Title: BT_4695 – Outer membrane efflux protein in Bacteroides thetaiotaomicron

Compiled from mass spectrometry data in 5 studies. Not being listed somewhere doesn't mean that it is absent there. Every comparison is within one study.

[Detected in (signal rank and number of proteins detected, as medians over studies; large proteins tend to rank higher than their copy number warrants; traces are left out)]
cultured cells	no. 940 of 1900 (4 studies, 680 to 1200)

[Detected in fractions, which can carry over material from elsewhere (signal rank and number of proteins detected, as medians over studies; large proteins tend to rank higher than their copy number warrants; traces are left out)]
cultured cells, membranes	no. 140 of 3200 (1 study)

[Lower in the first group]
rokA (glucokinase) deletion vs wild type, in whole cells of Bacteroides thetaiotaomicron VPI-5482: 4.6× (n=5)